SBF2 Uncharacterized protein, Gallus gallus

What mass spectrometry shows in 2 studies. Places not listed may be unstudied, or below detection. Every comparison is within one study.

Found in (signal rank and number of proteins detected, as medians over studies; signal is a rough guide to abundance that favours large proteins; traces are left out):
  brain	#4000 of 6300 (1 study)
  chondrogenic micromass culture	#4100 of 5900 (1 study)

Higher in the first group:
  chondrogenic micromass cultures from chicken embryonic limb bud chondroprogenitor cells; day 15 vs day 1 of chondrogenic culture: 2.3-fold (n=3)
  chondrogenic micromass cultures from chicken embryonic limb bud chondroprogenitor cells; day 6 vs day 1 of chondrogenic culture: 1.5-fold (n=3)